## Pheophorbide A

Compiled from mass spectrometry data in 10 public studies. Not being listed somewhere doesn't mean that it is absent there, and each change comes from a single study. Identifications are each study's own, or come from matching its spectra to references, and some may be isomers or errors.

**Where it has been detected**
feces (Homo sapiens) [2 studies]
cecal contents (Mus musculus) [2 studies]
cecal contents (Mus musculus with Clostridioides difficile) [1 study]
feces (Mus musculus) [1 study]
cecum (Mus musculus with Escherichia coli) [1 study]
cecum (Mus musculus) [1 study]
stomach contents (Mus musculus) [1 study]
proximal small intestine contents (Mus musculus) [1 study]
mid small intestine contents (Mus musculus) [1 study]
distal small intestine contents (Mus musculus) [1 study]
colon contents (Mus musculus) [1 study]
edible part (Ocimum basilicum) [1 study]
edible part (Olea europaea) [1 study]
rumen fluid (Ovis aries) [1 study]
edible part (Spinacia oleracea) [1 study]
stool (microbial community with Homo sapiens) [1 study]
feces (microbial community with Homo sapiens) [1 study]

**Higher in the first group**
amoxicillin vs vehicle, in luminal contents of the cecum of C57BL/6 mice: 9.4x (n=6)
amoxicillin vs vehicle, in luminal contents of the colon of C57BL/6 mice: 4.8x (n=5)
amoxicillin vs vehicle, in luminal contents of the stomach of C57BL/6 mice: 2.9x (n=6)

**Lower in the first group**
24 h after C. difficile challenge vs before challenge, in cecal content of cefoperazone-treated adult C57BL/6 mice: 1.5x (n=7)
30 h after C. difficile challenge vs before challenge, in cecal content of cefoperazone-treated adult C57BL/6 mice: 4.5x (n=7)
week 2 vs week 1 after diagnosis, in stool of people with primary Clostridioides difficile infection: 2x (n=46)
week 4 vs week 1 after diagnosis, in stool of people with primary Clostridioides difficile infection: 2.8x (n=36)